## Zymomonas mobilis ZMO1196 Major facilitator superfamily MFS_1

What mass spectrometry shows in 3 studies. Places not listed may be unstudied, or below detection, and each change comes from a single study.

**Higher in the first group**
  cell pellets of Zymomonas mobilis ZM4 expressing Caulobacter crescentus glycosyl hydrolase GH3; sucrose-adapted growth vs glucose growth: 1.5-fold (n=3)
  Zymomonas mobilis ZM4 cultures grown anaerobically; 0.3 M ethanol vs untreated minimal medium: 1.7-fold (n=3)
  Zymomonas mobilis ZM4 cultures grown anaerobically; 0.6 M ethanol vs untreated minimal medium: 1.5-fold (n=3)
  Zymomonas mobilis ZM4 cultures grown anaerobically; 0.8 M ethanol vs untreated minimal medium: 2-fold (n=3)

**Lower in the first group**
  Zymomonas mobilis ZM4 cultures in minimal glucose medium; oxygen exposure for 120 min vs anaerobic time zero: 1.7-fold (n=3)
  Zymomonas mobilis ZM4 cultures grown anaerobically; 50% hydrolysate vs minimal medium: 1.9-fold (n=3)
  Zymomonas mobilis ZM4 cultures grown anaerobically; 100% hydrolysate vs minimal medium: 3.6-fold (n=3)